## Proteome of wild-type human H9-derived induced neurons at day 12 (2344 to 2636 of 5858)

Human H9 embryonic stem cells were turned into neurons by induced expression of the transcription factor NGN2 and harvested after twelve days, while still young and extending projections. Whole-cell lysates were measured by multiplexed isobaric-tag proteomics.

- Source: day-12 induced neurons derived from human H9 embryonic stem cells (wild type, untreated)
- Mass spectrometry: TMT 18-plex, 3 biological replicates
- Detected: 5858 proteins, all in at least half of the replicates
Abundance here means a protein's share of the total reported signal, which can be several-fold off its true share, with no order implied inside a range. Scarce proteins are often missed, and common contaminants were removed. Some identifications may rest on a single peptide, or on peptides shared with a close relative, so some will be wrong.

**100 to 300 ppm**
Actin-like protein 6A (ACTL6A); Protein argonaute-2 (AGO2); Axin interactor, dorsalization-associated protein (AIDA); A-kinase anchor protein 13 (AKAP13); Ankyrin repeat and MYND domain-containing protein 2 (ANKMY2); Rho GTPase-activating protein 12 (ARHGAP12); Argininosuccinate lyase (ASL); BAG family molecular chaperone regulator 3 (BAG3); ATP-dependent Clp protease proteolytic subunit, mitochondrial (CLPP); COP9 signalosome complex subunit 8 (COPS8); Deoxyribose-phosphate aldolase (DERA); Microprocessor complex subunit DGCR8 (DGCR8); Dual specificity protein phosphatase 12 (DUSP12); Protein FAM91A1 (FAM91A1); Protein flightless-1 homolog (FLII); Ganglioside-induced differentiation-associated protein 1-like 1 (GDAP1L1); Importin subunit alpha-3 (KPNA4); Malignant T-cell-amplified sequence 1 (MCTS1); Adenylyltransferase and sulfurtransferase MOCS3 (MOCS3); Large ribosomal subunit protein uL29m (MRPL47); Small ribosomal subunit protein mS35 (MRPS35); Myotrophin (MTPN); Myosin-11 (MYH11).
NAC-alpha domain-containing protein 1 (NACAD); N-acetyl-D-glucosamine kinase (NAGK); Neuropilin-1 (NRP1); Nucleoporin NUP188 (NUP188); Nucleoporin Nup43 (NUP43); Oxysterol-binding protein-related protein 9 (OSBPL9); PHD finger protein 14 (PHF14); Phosphatidylinositol 3-kinase catalytic subunit type 3 (PIK3C3); Procollagen-lysine,2-oxoglutarate 5-dioxygenase 1 (PLOD1); Serine/threonine-protein phosphatase 2A 56 kDa regulatory subunit delta isoform (PPP2R5D); RUN and FYVE domain-containing protein 2 (RUFY2); SR-related and CTD-associated factor 4 (SCAF4); Stearoyl-CoA desaturase (SCD); SH3 domain-binding glutamic acid-rich-like protein 3 (SH3BGRL3); Structural maintenance of chromosomes protein 2 (SMC2); U1 small nuclear ribonucleoprotein C (SNRPC); Sorting nexin-27 (SNX27); Serine/arginine repetitive matrix protein 1 (SRRM1); Transcription initiation factor TFIID subunit 6 (TAF6); YEATS domain-containing protein 2 (YEATS2).

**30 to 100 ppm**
Protein AAR2 homolog (AAR2); Alanyl-tRNA editing protein Aarsd1 (AARSD1); ATP-binding cassette sub-family F member 2 (ABCF2); Tyrosine-protein kinase ABL1 (ABL1); Cytosolic acyl coenzyme A thioester hydrolase (ACOT7); Adhesion G protein-coupled receptor L2 (ADGRL2); RAC-beta serine/threonine-protein kinase (AKT2); Ankyrin repeat domain-containing protein 50 (ANKRD50); AP-1 complex subunit mu-1 (AP1M1); Amyloid beta precursor like protein 1 (APLP1); Apolipoprotein E (APOE); MICOS complex subunit MIC26 (APOO); MICOS complex subunit MIC27 (APOOL); Rho GTPase-activating protein 21 (ARHGAP21); Rho GTPase-activating protein 28 (ARHGAP28); Rho guanine nucleotide exchange factor 10-like protein (ARHGEF10L); Rho guanine nucleotide exchange factor 11 (ARHGEF11); AT-rich interactive domain-containing protein 3A (ARID3A); AT-rich interactive domain-containing protein 4B (ARID4B); Armadillo repeat-containing X-linked protein 3 (ARMCX3); Caytaxin (ATCAY); ATP synthase F(1) complex subunit delta, mitochondrial (ATP5F1D); ATPase inhibitor, mitochondrial (ATP5IF1); V-type proton ATPase subunit D (ATP6V1D); Methylglutaconyl-CoA hydratase, mitochondrial (AUH); Lipid droplet-regulating VLDL assembly factor AUP1 (AUP1); BAG family molecular chaperone regulator 4 (BAG4); Protein bicaudal D homolog 2 (BICD2); Serine/threonine-protein kinase B-raf (BRAF).
Bromodomain-containing protein 1 (BRD1); Complement component 1 Q subcomponent-binding protein, mitochondrial (C1QBP); Voltage-dependent L-type calcium channel subunit beta-1 (CACNB1); Chromobox protein homolog 2 (CBX2); Coiled-coil domain-containing protein 86 (CCDC86); Centrosomal protein of 97 kDa (CEP97); Citron Rho-interacting kinase (CIT); Chloride intracellular channel protein 4 (CLIC4); Bis(monoacylglycero)phosphate synthase CLN5 (CLN5); Protein canopy homolog 3 (CNPY3); Coatomer subunit beta' (COPB2); Coatomer subunit gamma-1 (COPG1); Atypical kinase COQ8A, mitochondrial (COQ8A); Cleavage stimulation factor subunit 1 (CSTF1); Cathepsin B (CTSB); Cullin-4B (CUL4B); CWF19-like protein 1 (CWF19L1); CXXC-type zinc finger protein 5 (CXXC5); Lanosterol 14-alpha demethylase (CYP51A1); Dynactin subunit 3 (DCTN3); Derlin-1 (DERL1); Dihydroorotate dehydrogenase (quinone), mitochondrial (DHODH); Disks large homolog 4 (DLG4); Mitochondrial import inner membrane translocase subunit TIM14 (DNAJC19); DnaJ homolog subfamily C member 3 (DNAJC3); Zinc finger protein ubi-d4 (DPF2); Selenocysteine-specific elongation factor (EEFSEC); Eukaryotic translation initiation factor 3 subunit K (EIF3K); Eukaryotic translation initiation factor 4E transporter (EIF4ENIF1).
Endonuclease domain-containing 1 protein (ENDOD1); Endoplasmic reticulum resident protein 44 (ERP44); Phenylalanine--tRNA ligase alpha subunit (FARSA); Fibulin-1 (FBLN1); F-box/LRR-repeat protein 16 (FBXL16); Gamma-aminobutyric acid receptor-associated protein-like 1 (GABARAPL1); Glycine cleavage system H protein, mitochondrial (GCSH); Gem-associated protein 4 (GEMIN4); Geranylgeranyl pyrophosphate synthase (GGPS1); Growth hormone-inducible transmembrane protein (GHITM); Guanine nucleotide-binding protein-like 1 (GNL1); Golgi integral membrane protein 4 (GOLIM4); Golgi membrane protein 1 (GOLM1); Glycogen synthase kinase-3 alpha (GSK3A); Translation factor GUF1, mitochondrial (GUF1); Hydroxyacyl-coenzyme A dehydrogenase, mitochondrial (HADH); Histidine--tRNA ligase, mitochondrial (HARS2); Hepatoma-derived growth factor-related protein 2 (HDGFL2); Beta-hexosaminidase subunit alpha (HEXA); Adenosine 5'-monophosphoramidase HINT1 (HINT1); Hexokinase-2 (HK2); SWI/SNF-related matrix-associated actin-dependent regulator of chromatin subfamily E member 1-related (HMG20B); Non-histone chromosomal protein HMG-14 (HMGN1); High mobility group nucleosome-binding domain-containing protein 5 (HMGN5); Heme oxygenase 2 (HMOX2); Immunoglobulin superfamily member 3 (IGSF3); Integrin-linked kinase-associated serine/threonine phosphatase 2C (ILKAP); 2-hydroxyacyl-CoA lyase 2 (ILVBL); Integrator complex subunit 2 (INTS2).
Integrator complex subunit 4 (INTS4); Ras GTPase-activating-like protein IQGAP2 (IQGAP2); Inositol-3-phosphate synthase 1 (ISYNA1); Probable JmjC domain-containing histone demethylation protein 2C (JMJD1C); Potassium voltage-gated channel subfamily B member 2 (KCNB2); Kinesin-like protein KIF11 (KIF11); Lysine-rich nucleolar protein 1 (KNOP1); Importin subunit alpha-1 (KPNA2); Importin subunit alpha-4 (KPNA3); Importin subunit alpha-7 (KPNA6); La-related protein 7 (LARP7); Galectin-1 (LGALS1); Lysophosphatidylcholine acyltransferase 1 (LPCAT1); Leucine-rich repeat and calponin homology domain-containing protein 1 (LRCH1); U6 snRNA-associated Sm-like protein LSm8 (LSM8); Luc7-like protein 3 (LUC7L3); Acyl-protein thioesterase 2 (LYPLA2); Protein mago nashi homolog 2 (MAGOHB); Dual specificity mitogen-activated protein kinase kinase 6 (MAP2K6); MAP7 domain-containing protein 1 (MAP7D1); Mitogen-activated protein kinase 3 (MAPK3); Microtubule-associated protein RP/EB family member 3 (MAPRE3); Mitochondrial antiviral-signaling protein (MAVS); Protein max (MAX); Mediator of RNA polymerase II transcription subunit 12 (MED12); Mitofusin-2 (MFN2); 55 kDa erythrocyte membrane protein (MPP1); Large ribosomal subunit protein uL13m (MRPL13); Large ribosomal subunit protein mL41 (MRPL41).
Small ribosomal subunit protein uS12m (MRPS12); Poly(A) RNA polymerase, mitochondrial (MTPAP); Myosin-14 (MYH14); NEDD4-binding protein 1 (N4BP1); N-alpha-acetyltransferase 10 (NAA10); Asparaginyl-tRNA synthetase (NARS2); Neurobeachin (NBEA); Condensin complex subunit 1 (NCAPD2); Nuclear cap-binding protein subunit 1 (NCBP1); Nck-associated protein 1 (NCKAP1); Nuclear receptor corepressor 2 (NCOR2); NADH dehydrogenase [ubiquinone] 1 beta subcomplex subunit 11, mitochondrial (NDUFB11); Adaptin ear-binding coat-associated protein 1 (NECAP1); Neurogenic differentiation factor 1 (NEUROD1); Neurofibromin (NF1); Omega-amidase NIT2 (NIT2); 60S ribosomal export protein NMD3 (NMD3); NPC intracellular cholesterol transporter 1 (NPC1); Histone-lysine N-methyltransferase NSD2 (NSD2); NAD-capped RNA hydrolase NUDT12 (NUDT12); Nuclear pore complex protein Nup85 (NUP85); Origin recognition complex subunit 2 (ORC2); Oxidation resistance protein 1 (OXR1); Prolyl 3-hydroxylase 1 (P3H1); Protein PALS1 (PALS1); Protocadherin-9 (PCDH9); Pre-mRNA cleavage complex 2 protein Pcf11 (PCF11); Ethanolamine-phosphate cytidylyltransferase (PCYT2); Pyridoxal kinase (PDXK).
Astrocytic phosphoprotein PEA-15 (PEA15); Xaa-Pro dipeptidase (PEPD); Pescadillo homolog (PES1); Prefoldin subunit 1 (PFDN1); Phosphatase and actin regulator 4 (PHACTR4); Phosphatidylinositol 4-kinase type 2-alpha (PI4K2A); Phosphatidylinositol 4-phosphate 5-kinase type-1 gamma (PIP5K1C); Melanocyte protein PMEL (PMEL); Mitochondrial-processing peptidase subunit beta (PMPCB); Phosphomevalonate kinase (PMVK); Serum paraoxonase/arylesterase 2 (PON2); Ribonucleases P/MRP protein subunit POP1 (POP1); Phosphopantothenate--cysteine ligase (PPCS); Peptidyl-prolyl cis-trans isomerase H (PPIH); RING-type E3 ubiquitin-protein ligase PPIL2 (PPIL2); Protein phosphatase 1B (PPM1B); Serine/threonine-protein phosphatase 4 catalytic subunit (PPP4C); Serine/threonine-protein phosphatase 4 regulatory subunit 2 (PPP4R2); Serine/threonine-protein phosphatase 6 regulatory subunit 2 (PPP6R2); Peptidylprolyl isomerase domain and WD repeat-containing protein 1 (PPWD1); cGMP-dependent protein kinase 2 (PRKG2); Pre-mRNA-splicing factor 38B (PRPF38B); Proteasome subunit beta type-1 (PSMB1); Proteasome subunit beta type-4 (PSMB4); Prostaglandin E synthase 2 (PTGES2); Prostaglandin E synthase 3 (PTGES3); Tyrosine-protein phosphatase non-receptor type 12 (PTPN12); 6-pyruvoyl tetrahydrobiopterin synthase (PTS); Transcriptional regulator protein Pur-beta (PURB).
Periodic tryptophan protein 2 homolog (PWP2); Ras-related protein Rab-15 (RAB15); Ras-related protein Rab-9A (RAB9A); Rab GTPase-activating protein 1-like (RABGAP1L); Rab5 GDP/GTP exchange factor (RABGEF1); RAF proto-oncogene serine/threonine-protein kinase (RAF1); Retinoic acid-induced protein 1 (RAI1); Ral GTPase-activating protein subunit alpha-1 (RALGAPA1); Ras-related protein Rap-1b (RAP1B); RB1-inducible coiled-coil protein 1 (RB1CC1); Pre-mRNA-splicing factor RBM22 (RBM22); Ribonuclease inhibitor (RNH1); Protein rogdi homolog (ROGDI); Ribonuclease P protein subunit p30 (RPP30); Regulation of nuclear pre-mRNA domain-containing protein 1A (RPRD1A); Ras suppressor protein 1 (RSU1); RWD domain-containing protein 1 (RWDD1); Protein S100-A10 (S100A10); Sacsin (SACS); Secretory carrier-associated membrane protein 1 (SCAMP1); Sec1 family domain-containing protein 1 (SCFD1); Succinate dehydrogenase [ubiquinone] flavoprotein subunit, mitochondrial (SDHA); Protein sel-1 homolog 1 (SEL1L); SH3 domain-binding protein 5-like (SH3BP5L); NAD-dependent protein deacetylase sirtuin-1 (SIRT1); SLAIN motif-containing protein 2 (SLAIN2); Zinc transporter ZIP6 (SLC39A6); Mothers against decapentaplegic homolog 4 (SMAD4); Serine/threonine-protein kinase SMG1 (SMG1).
Sorting nexin-15 (SNX15); SPARC (SPARC); Spastin (SPAST); SRSF protein kinase 2 (SRPK2); Stromal interaction molecule 1 (STIM1); Serine/threonine-protein kinase 10 (STK10); Striatin-4 (STRN4); Succinate--CoA ligase [GDP-forming] subunit beta, mitochondrial (SUCLG2); Surfeit locus protein 6 (SURF6); Synapse-associated protein 1 (SYAP1); Tubulin-folding cofactor B (TBCB); Ribosome quality control complex subunit TCF25 (TCF25); Transcription factor E2-alpha (TCF3); Thrombospondin-3 (THBS3); Thimet oligopeptidase (THOP1); THUMP domain-containing protein 1 (THUMPD1); Cytotoxic granule associated RNA binding protein TIA1 (TIA1); Transportin-2 (TNPO2); Torsin-1A-interacting protein 1 (TOR1AIP1); Trafficking protein particle complex subunit 11 (TRAPPC11); Trafficking protein particle complex subunit 6B (TRAPPC6B); TSC22 domain family protein 4 (TSC22D4); Pre-rRNA-processing protein TSR1 homolog (TSR1); Tetratricopeptide repeat protein 19, mitochondrial (TTC19); Tubulin gamma-1 chain (TUBG1); Thioredoxin-like protein 4A (TXNL4A); Ubiquitin-conjugating enzyme E2 E1 (UBE2E1); Ubiquitin-conjugating enzyme E2 G2 (UBE2G2); Ubiquitin-conjugating enzyme E2 H (UBE2H).
Ubiquitin recognition factor in ER-associated degradation protein 1 (UFD1); Regulator of nonsense transcripts 2 (UPF2); Cytochrome b-c1 complex subunit 8 (UQCRQ); Ubiquitin carboxyl-terminal hydrolase 39 (USP39); Ubiquitin carboxyl-terminal hydrolase 4 (USP4); U3 small nucleolar RNA-associated protein 6 homolog (UTP6); Guanine nucleotide exchange factor VAV2 (VAV2); Guanine nucleotide exchange factor VAV3 (VAV3); Syndetin (VPS50); WASH complex subunit 4 (WASHC4); WW domain-binding protein 2 (WBP2); WAP, Kazal, immunoglobulin, Kunitz and NTR domain-containing protein 1 (WFIKKN1); Pre-mRNA-splicing regulator WTAP (WTAP); 5'-3' exoribonuclease 2 (XRN2); Y-box-binding protein 1 (YBX1); Tyrosine-protein kinase Yes (YES1); YTH domain-containing family protein 2 (YTHDF2); Zinc finger protein 346 (ZNF346).